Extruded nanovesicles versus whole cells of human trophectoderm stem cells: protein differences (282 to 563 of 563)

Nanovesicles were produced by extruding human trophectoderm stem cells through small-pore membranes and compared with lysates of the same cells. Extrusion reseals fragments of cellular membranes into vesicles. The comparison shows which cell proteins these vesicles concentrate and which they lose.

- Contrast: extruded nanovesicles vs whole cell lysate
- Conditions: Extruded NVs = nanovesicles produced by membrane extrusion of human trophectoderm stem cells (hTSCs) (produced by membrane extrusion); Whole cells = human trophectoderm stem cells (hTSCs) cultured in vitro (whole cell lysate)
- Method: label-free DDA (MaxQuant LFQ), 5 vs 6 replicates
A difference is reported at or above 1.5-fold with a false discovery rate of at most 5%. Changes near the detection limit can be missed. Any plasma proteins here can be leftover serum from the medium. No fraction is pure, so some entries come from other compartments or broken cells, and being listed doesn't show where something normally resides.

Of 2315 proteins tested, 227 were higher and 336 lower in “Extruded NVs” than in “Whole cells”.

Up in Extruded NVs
Symbol	Protein	Fold change	q
NDUFA9	NADH dehydrogenase [ubiquinone] 1 alpha subcomplex subunit 9, mitochondrial	2.4×	0.04
FAM210A	Protein FAM210A	2.4×	0.04
ACSL4	Long-chain-fatty-acid--CoA ligase 4	2.4×	0.02
SLC25A13	Electrogenic aspartate/glutamate antiporter SLC25A13, mitochondrial	2.3×	0.02
PTRH2	Peptidyl-tRNA hydrolase 2, mitochondrial	2.3×	0.01
CKAP4	Cytoskeleton-associated protein 4	2.3×	0.01
PHB1	Prohibitin 1	2.3×	0.04
SDHA	Succinate dehydrogenase [ubiquinone] flavoprotein subunit, mitochondrial	2.3×	0.02
HSD17B4	Peroxisomal multifunctional enzyme type 2	2.3×	0.02
CYP51A1	Lanosterol 14-alpha demethylase	2.3×	0.04
SUCLG2	Succinate--CoA ligase [GDP-forming] subunit beta, mitochondrial	2.3×	0.05
GCDH	Glutaryl-CoA dehydrogenase, mitochondrial	2.3×	0.04
PIGS	GPI-anchor transamidase component PIGS	2.3×	0.03
ZMPSTE24	CAAX prenyl protease 1 homolog	2.3×	0.03
MLEC	Malectin	2.3×	0.05
MYO6	Unconventional myosin-VI	2.3×	0.03
VDAC2	Non-selective voltage-gated ion channel VDAC2	2.3×	0.03
SLC25A11	Mitochondrial 2-oxoglutarate/malate carrier protein	2.2×	0.03
FAF2	FAS-associated factor 2	2.2×	0.05
SLC12A4	Solute carrier family 12 member 4	2.2×	0.008
SLC27A4	Long-chain fatty acid transport protein 4	2.2×	0.04
LRP1	Prolow-density lipoprotein receptor-related protein 1	2.2×	0.04
HADHB	Trifunctional enzyme subunit beta, mitochondrial	2.2×	0.05
SEC23A	Protein transport protein Sec23A	2.2×	0.02
TIMM50	Mitochondrial import inner membrane translocase subunit TIM50	2.2×	0.03
FLOT2	Flotillin-2	2.2×	0.02
AASS	Alpha-aminoadipic semialdehyde synthase, mitochondrial	2.2×	0.04
UBXN4	UBX domain-containing protein 4	2.2×	0.02
ATP2A2	Sarcoplasmic/endoplasmic reticulum calcium ATPase 2	2.2×	0.01
TMX3	Protein disulfide-isomerase TMX3	2.2×	0.02
SLC25A6	ADP/ATP translocase 3	2.2×	0.03
TEX10	Testis-expressed protein 10	2.2×	0.03
ACADM	Medium-chain specific acyl-CoA dehydrogenase, mitochondrial	2.1×	0.04
CERS2	Ceramide synthase 2	2.1×	0.05
RDH11	Retinol dehydrogenase 11	2.1×	0.02
DHX30	ATP-dependent RNA helicase DHX30	2.1×	0.02
ANO10	Anoctamin-10	2.1×	0.05
SDF4	45 kDa calcium-binding protein	2.1×	0.04
IKBKG	NF-kappa-B essential modulator	2.1×	0.02
PAFAH1B1	Platelet-activating factor acetylhydrolase IB subunit beta	2.1×	0.03
TOR1A	Torsin-1A	2.1×	0.04
VDAC1	Non-selective voltage-gated ion channel VDAC1	2×	0.04
HLA-A	HLA class I histocompatibility antigen, A alpha chain	2×	0.02
DHCR24	Delta(24)-sterol reductase	2×	0.04
NCSTN	Nicastrin	2×	0.03
NDUFS1	NADH-ubiquinone oxidoreductase 75 kDa subunit, mitochondrial	2×	0.03
MT-CO2	Cytochrome c oxidase subunit 2	2×	0.01
RAB6A	Ras-related protein Rab-6A	2×	0.03
ABCD3	ATP-binding cassette sub-family D member 3	2×	0.04
MYH9	Myosin-9	2×	0.02
NDUFV1	NADH dehydrogenase [ubiquinone] flavoprotein 1, mitochondrial	2×	0.04
VDAC3	Non-selective voltage-gated ion channel VDAC3	2×	0.03
IGF2R	Cation-independent mannose-6-phosphate receptor	2×	0.03
GOT2	Aspartate aminotransferase, mitochondrial	1.9×	0.02
NRP1	Neuropilin-1	1.9×	0.05
MRPL24	Large ribosomal subunit protein uL24m	1.9×	0.03
GPRC5A	Retinoic acid-induced protein 3	1.9×	0.04
GCN1	Stalled ribosome sensor GCN1	1.9×	0.02
SCD	Stearoyl-CoA desaturase	1.9×	0.03
RAB10	Ras-related protein Rab-10	1.9×	0.02
RECQL	ATP-dependent DNA helicase Q1	1.9×	0.02
MVP	Major vault protein	1.8×	0.04
LRRC59	Leucine-rich repeat-containing protein 59	1.8×	0.05
VAMP7	Vesicle-associated membrane protein 7	1.8×	0.04
SCAMP1	Secretory carrier-associated membrane protein 1	1.8×	0.04
MYOF	Myoferlin	1.8×	0.02
MYL6	Myosin light polypeptide 6	1.8×	0.02
CISD2	CDGSH iron-sulfur domain-containing protein 2	1.8×	0.05
TBL1XR1	F-box-like/WD repeat-containing protein TBL1XR1	1.8×	0.04
SCP2	Sterol carrier protein 2	1.8×	0.03
ATP5F1A	ATP synthase F(1) complex subunit alpha, mitochondrial	1.8×	0.05
HM13	Signal peptide peptidase	1.7×	0.03
NPC1	NPC intracellular cholesterol transporter 1	1.7×	0.04
GPD2	Glycerol-3-phosphate dehydrogenase, mitochondrial	1.7×	0.04
TBCD	Tubulin-specific chaperone D	1.7×	0.05
RPL7	Large ribosomal subunit protein uL30	1.7×	0.04
UBR4	E3 ubiquitin-protein ligase UBR4	1.7×	0.04
CAMK2G	Calcium/calmodulin-dependent protein kinase type II subunit gamma	1.7×	0.05
FLOT1	Flotillin-1	1.7×	0.05
AP2A1	AP-2 complex subunit alpha-1	1.6×	0.05
RPLP0	Large ribosomal subunit protein uL10	1.5×	0.05

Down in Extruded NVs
Symbol	Description	Fold change	q
MDH1	Malate dehydrogenase, cytoplasmic	5.6×	0.03
PACSIN2	Protein kinase C and casein kinase substrate in neurons protein 2	5.6×	0.007
RUVBL2	RuvB-like 2	5.5×	0.005
LGALS1	Galectin-1	5.5×	0.02
GARS1	Glycine--tRNA ligase	5.2×	0.002
PKM	Pyruvate kinase PKM	5.2×	0.03
TOM1	Target of Myb1 membrane trafficking protein	5.2×	0.04
PCNA	Proliferating cell nuclear antigen	5.1×	0.04
EIF4E	Eukaryotic translation initiation factor 4E	5.1×	0.006
CNOT1	CCR4-NOT transcription complex subunit 1	5.1×	0.01
SUB1	Activated RNA polymerase II transcriptional coactivator p15	5.1×	0.02
CARS1	Cysteine--tRNA ligase, cytoplasmic	5×	0.03
VCP	Transitional endoplasmic reticulum ATPase	5×	0.008
SNRPA	U1 small nuclear ribonucleoprotein A	5×	0.02
CALM3/CALM2/CALM1	Calmodulin-3	5×	0.002
GNS	N-acetylglucosamine-6-sulfatase	5×	0.003
CHORDC1	Cysteine and histidine-rich domain-containing protein 1	4.9×	0.006
SRM	Spermidine synthase	4.9×	0.01
PSMA7	Proteasome subunit alpha type-7	4.8×	0.006
NQO1	NAD(P)H dehydrogenase [quinone] 1	4.8×	0.005
PDLIM1	PDZ and LIM domain protein 1	4.8×	0.005
MAT2A	S-adenosylmethionine synthase isoform type-2	4.8×	0.009
RAN	GTP-binding nuclear protein Ran	4.8×	0.006
ANXA2/ANXA2P2	Annexin A2	4.8×	0.002
KPNA2	Importin subunit alpha-1	4.8×	0.003
ARPC4	Actin-related protein 2/3 complex subunit 4	4.7×	0.02
XRCC5	X-ray repair cross-complementing protein 5	4.7×	0.003
EEF1D	Elongation factor 1-delta	4.7×	0.003
NUDCD1	NudC domain-containing protein 1	4.6×	0.005
SF3A3	Splicing factor 3A subunit 3	4.6×	0.01
PAK2	Serine/threonine-protein kinase PAK 2	4.6×	0.04
YWHAG	14-3-3 protein gamma	4.6×	0.003
MTAP	S-methyl-5'-thioadenosine phosphorylase	4.5×	0.008
VPS4B	Vacuolar protein sorting-associated protein 4B	4.5×	0.01
ARCN1	Coatomer subunit delta	4.5×	0.05
KPNA4	Importin subunit alpha-3	4.4×	0.009
LIMA1	LIM domain and actin-binding protein 1	4.4×	0.02
PLIN3	Perilipin-3	4.4×	0.009
EWSR1	RNA-binding protein EWS	4.4×	0.004
TLN1	Talin-1	4.4×	0.009
UBE2I	SUMO-conjugating enzyme UBC9	4.3×	0.03
MSN	Moesin	4.3×	0.003
PCBP1	Poly(rC)-binding protein 1	4.3×	0.04
PCBP2	Poly(rC)-binding protein 2	4.3×	0.01
ETF1	Eukaryotic peptide chain release factor subunit 1	4.3×	0.02
U2AF2	Splicing factor U2AF 65 kDa subunit	4.1×	0.04
MOB1A	MOB kinase activator 1A	4.1×	0.03
ARL3	ADP-ribosylation factor-like protein 3	4.1×	0.008
SNX3	Sorting nexin-3	4.1×	0.006
NPM1	Nucleophosmin	4×	0.007
CAPN1	Calpain-1 catalytic subunit	4×	0.004
FBLN1	Fibulin-1	4×	0.006
ATG3	Ubiquitin-like-conjugating enzyme ATG3	3.9×	0.02
ARF4	ADP-ribosylation factor 4	3.9×	0.04
COPS8	COP9 signalosome complex subunit 8	3.9×	0.02
DDB1	DNA damage-binding protein 1	3.8×	0.007
TRIP12	E3 ubiquitin-protein ligase TRIP12	3.8×	0.006
PSMA6	Proteasome subunit alpha type-6	3.8×	0.005
UFD1	Ubiquitin recognition factor in ER-associated degradation protein 1	3.8×	0.005
AHNAK	Neuroblast differentiation-associated protein AHNAK	3.7×	0.004
DDX46	RNA helicase	3.7×	0.02
NUMA1	Nuclear mitotic apparatus protein 1	3.7×	0.02
NES	Nestin	3.7×	0.05
PFAS	Phosphoribosylformylglycinamidine synthase	3.7×	0.02
NAA10	N-alpha-acetyltransferase 10	3.6×	0.02
EIF3G	Eukaryotic translation initiation factor 3 subunit G	3.6×	0.02
PSMD13	26S proteasome non-ATPase regulatory subunit 13	3.6×	0.009
BAX	Apoptosis regulator BAX	3.5×	0.02
EIF4G1	Eukaryotic translation initiation factor 4 gamma 1	3.5×	0.008
PSMA1	Proteasome subunit alpha type-1	3.5×	0.009
XRCC6	X-ray repair cross-complementing protein 6	3.5×	0.03
REXO2	Oligoribonuclease, mitochondrial	3.5×	0.007
FEN1	Flap endonuclease 1	3.5×	0.01
HNRNPH1	Heterogeneous nuclear ribonucleoprotein H	3.4×	0.02
ARPC5L	Actin-related protein 2/3 complex subunit 5-like protein	3.4×	0.03
CAPRIN1	Caprin-1	3.4×	0.01
AIP	AH receptor-interacting protein	3.4×	0.009
EIF6	Eukaryotic translation initiation factor 6	3.4×	0.004
HSPA8	Heat shock cognate 71 kDa protein	3.4×	0.02
NPLOC4	Nuclear protein localization protein 4 homolog	3.3×	0.03
SNRPD2	Small nuclear ribonucleoprotein Sm D2	3.3×	0.01
TPT1	Translationally-controlled tumor protein	3.3×	0.02
EFHD2	EF-hand domain-containing protein D2	3.3×	0.02
GPS1	COP9 signalosome complex subunit 1	3.3×	0.01
LUZP1	Leucine zipper protein 1	3.3×	0.04
PALM2AKAP2	PALM2-AKAP2 fusion protein	3.2×	0.01
DDX6	Probable ATP-dependent RNA helicase DDX6	3.2×	0.006
EIF4G2	Eukaryotic translation initiation factor 4 gamma 2	3.2×	0.04
DUSP3	Dual specificity protein phosphatase 3	3.2×	0.03
PPAT	Amidophosphoribosyltransferase	3.2×	0.01
STAM	Signal transducing adapter molecule 1	3.2×	0.02
MAP1LC3B/MAP1LC3B2/MAP1LC3A	Microtubule-associated protein 1 light chain 3 beta	3.2×	0.04
SRP54	Signal recognition particle subunit SRP54	3.2×	0.02
TMPO	Lamina-associated polypeptide 2, isoform alpha	3.2×	0.03
PRCP	Lysosomal Pro-X carboxypeptidase	3.1×	0.01
RANGAP1	Ran GTPase-activating protein 1	3.1×	0.02
G3BP1	Ras GTPase-activating protein-binding protein 1	3.1×	0.009
MTHFD1	C-1-tetrahydrofolate synthase, cytoplasmic	3.1×	0.01
ATXN10	Ataxin-10	3.1×	0.006
UBE2N/UBE2NL	Ubiquitin-conjugating enzyme E2 N	3.1×	0.02
COPS4	COP9 signalosome complex subunit 4	3.1×	0.01
CSDE1	Cold shock domain-containing protein E1	3.1×	0.006
MCM3	DNA replication licensing factor MCM3	3×	0.03
GET3	ATPase GET3	3×	0.02
FLNC	Filamin-C	3×	0.02
SCRN1	Secernin-1	3×	0.04
HNRNPA2B1	Heterogeneous nuclear ribonucleoproteins A2/B1	3×	0.02
LANCL1	Glutathione S-transferase LANCL1	3×	0.02
EEF1A1/EEF1A1P5	Elongation factor 1-alpha 1	2.9×	0.01
MCM2	DNA replication licensing factor MCM2	2.9×	0.01
HNRNPH2	Heterogeneous nuclear ribonucleoprotein H2	2.9×	0.03
DTYMK	Thymidylate kinase	2.8×	0.02
BCAT1	Branched-chain-amino-acid aminotransferase, cytosolic	2.8×	0.02
MCM4	DNA replication licensing factor MCM4	2.8×	0.03
FKBP10	Peptidyl-prolyl cis-trans isomerase FKBP10	2.8×	0.005
BZW2	eIF5-mimic protein 1	2.8×	0.02
TARDBP	TAR DNA-binding protein 43	2.8×	0.01
ELOC	Elongin-C	2.8×	0.02
HYOU1	Hypoxia up-regulated protein 1	2.7×	0.006
UCHL5	Ubiquitin carboxyl-terminal hydrolase isozyme L5	2.7×	0.01
CLINT1	Clathrin interactor 1	2.7×	0.03
KPNA6/KPNA5	Importin subunit alpha-7	2.7×	0.04
COPS3	COP9 signalosome complex subunit 3	2.7×	0.02
CAPN2	Calpain-2 catalytic subunit	2.7×	0.04
YARS1	Tyrosine--tRNA ligase, cytoplasmic	2.7×	0.006
SBDS	Ribosome maturation protein SBDS	2.7×	0.03
DRG1	Developmentally-regulated GTP-binding protein 1	2.7×	0.02
SEC23IP	SEC23-interacting protein	2.7×	0.02
CTSD	Cathepsin D	2.7×	0.03
HSPA2	Heat shock-related 70 kDa protein 2	2.7×	0.02
PDLIM5	PDZ and LIM domain protein 5	2.7×	0.007
FBLIM1	Filamin-binding LIM protein 1	2.6×	0.04
TCERG1	Transcription elongation regulator 1	2.6×	0.03
TFG	Protein TFG	2.6×	0.01
NUP88	Nuclear pore complex protein Nup88	2.6×	0.04
VPS4A	Vacuolar protein sorting-associated protein 4A	2.6×	0.03
AKR7A2	Aflatoxin B1 aldehyde reductase member 2	2.6×	0.02
CHD4	Chromodomain-helicase-DNA-binding protein 4	2.6×	0.02
MX1	Interferon-induced GTP-binding protein Mx1	2.6×	0.03
EEF1G	Elongation factor 1-gamma	2.5×	0.006
TRAPPC3	Trafficking protein particle complex subunit 3	2.5×	0.04
FLNA	Filamin-A	2.5×	0.05
DDX42	ATP-dependent RNA helicase DDX42	2.5×	0.02
GLOD4	Glyoxalase domain-containing protein 4	2.5×	0.02
EIF3E	Eukaryotic translation initiation factor 3 subunit E	2.5×	0.01
HNRNPM	Heterogeneous nuclear ribonucleoprotein M	2.5×	0.01
AK1	Adenylate kinase isoenzyme 1	2.4×	0.03
TNPO1	Transportin-1	2.4×	0.008
SELENBP1	Methanethiol oxidase	2.4×	0.03
ACIN1	Apoptotic chromatin condensation inducer in the nucleus	2.4×	0.04
BAG6	Large proline-rich protein BAG6	2.4×	0.03
VTA1	Vacuolar protein sorting-associated protein VTA1 homolog	2.4×	0.04
KRT8	Keratin, type II cytoskeletal 8	2.4×	0.02
SHC1	SHC-transforming protein 1	2.4×	0.05
BZW1	eIF5-mimic protein 2	2.4×	0.03
GOLGB1	Golgin subfamily B member 1	2.3×	0.03
DNMBP	Dynamin-binding protein	2.3×	0.02
GSDME	Gasdermin-E	2.3×	0.05
HDLBP	Vigilin	2.3×	0.04
LAMB1	Laminin subunit beta-1	2.3×	0.03
QDPR	Dihydropteridine reductase	2.3×	0.02
EPN1	Epsin-1	2.3×	0.02
TWF1	Twinfilin-1	2.3×	0.04
PRDX4	Peroxiredoxin-4	2.2×	0.04
DDX3X	ATP-dependent RNA helicase DDX3X	2.2×	0.01
COPE	Coatomer subunit epsilon	2.2×	0.04
MAGED2	Melanoma-associated antigen D2	2.2×	0.03
AKR1C1/AKR1C2	Aldo-keto reductase family 1 member C1	2.2×	0.05
GAA	Lysosomal alpha-glucosidase	2.2×	0.05
PPP1R7	Protein phosphatase 1 regulatory subunit 7	2.2×	0.03
RPS17	Small ribosomal subunit protein eS17	2.2×	0.02
GAPVD1	GTPase-activating protein and VPS9 domain-containing protein 1	2.2×	0.03
RAC1	Ras-related C3 botulinum toxin substrate 1	2.2×	0.03
MATR3	Matrin-3	2.1×	0.04
SFPQ	Splicing factor, proline- and glutamine-rich	2.1×	0.05
IDE	Insulin-degrading enzyme	2.1×	0.04
NARS1	Asparagine--tRNA ligase, cytoplasmic	2×	0.01
MYDGF	Myeloid-derived growth factor	2×	0.02
ABCF3	ATP-binding cassette sub-family F member 3	2×	0.03
FUS	RNA-binding protein FUS	2×	0.04
EIF3F	Eukaryotic translation initiation factor 3 subunit F	2×	0.03
UBA6	Ubiquitin-like modifier-activating enzyme 6	2×	0.05
HNRNPL	Heterogeneous nuclear ribonucleoprotein L	2×	0.03
PDIA4	Protein disulfide-isomerase A4	2×	0.03
MAP7D1	MAP7 domain-containing protein 1	2×	0.03
INF2	Inverted formin-2	2×	0.03
SKP1	S-phase kinase-associated protein 1	1.9×	0.03
HNRNPU	Heterogeneous nuclear ribonucleoprotein U	1.9×	0.04
KIF5B	Kinesin-1 heavy chain	1.9×	0.04
MESD	LRP chaperone MESD	1.9×	0.03
AAK1	AP2-associated protein kinase 1	1.9×	0.04
EDC4	Enhancer of mRNA-decapping protein 4	1.9×	0.05
HSPA5	Endoplasmic reticulum chaperone BiP	1.9×	0.02
MTREX	Exosome RNA helicase MTR4	1.9×	0.03
ZC3HAV1	Zinc finger CCCH-type antiviral protein 1	1.9×	0.02
P3H4	Endoplasmic reticulum protein SC65	1.9×	0.03
EIF5B	Eukaryotic translation initiation factor 5B	1.8×	0.05
MAP1B	Microtubule-associated protein 1B	1.8×	0.04
AP3M1	AP-3 complex subunit mu-1	1.8×	0.05
AP1B1	AP-1 complex subunit beta-1	1.7×	0.03
PDIA6	Protein disulfide-isomerase A6	1.7×	0.04